== ftsA, Cell division protein FtsA, Pseudomonas aeruginosa ==

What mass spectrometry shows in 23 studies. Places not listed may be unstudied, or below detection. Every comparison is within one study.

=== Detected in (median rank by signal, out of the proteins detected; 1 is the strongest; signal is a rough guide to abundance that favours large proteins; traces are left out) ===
- cultured cells; rank 350 of 2700 (17 studies, middle half 280 to 510)
- cultured cells (Pseudomonas aeruginosa with Pseudomonas phage phiKZ); rank 460 of 3000 (2 studies, 270 to 640)
- cultured cells (Pseudomonas aeruginosa with Pseudomonas phage WCHPA-P1); rank 630 of 3400 (1 study)
- intracellular in epithelial cells (Pseudomonas aeruginosa with Homo sapiens); rank 790 of 4200 (1 study)

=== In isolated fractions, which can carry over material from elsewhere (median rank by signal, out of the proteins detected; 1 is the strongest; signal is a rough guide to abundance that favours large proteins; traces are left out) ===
- cultured cells, polyphosphate granule-enriched pellet; rank 33 of 720 (1 study)
- cultured cells, cell surface; rank 200 of 930 (1 study)
- cultured cells, extracellular vesicles; rank 330 of 1800 (1 study)
- cultured cells, soluble fraction; rank 400 of 2200 (1 study)
- cultured cells, membranes; rank 670 of 3600 (1 study)